Title: LOC107912059 Calnexin homolog isoform X1, Gossypium hirsutum

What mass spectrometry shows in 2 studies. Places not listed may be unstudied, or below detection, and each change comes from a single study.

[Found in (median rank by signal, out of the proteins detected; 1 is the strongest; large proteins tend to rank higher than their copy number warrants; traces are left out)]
  mature pollen: no. 71 of 4400 (1 study)
  pollen, binucleate microspore stage: no. 320 of 4500 (1 study)
  pollen: no. 210 of 810 (1 study)
  pollen, tetrad stage: no. 920 of 4400 (1 study)
  pollen, uninucleate microspore stage: no. 1000 of 4400 (1 study)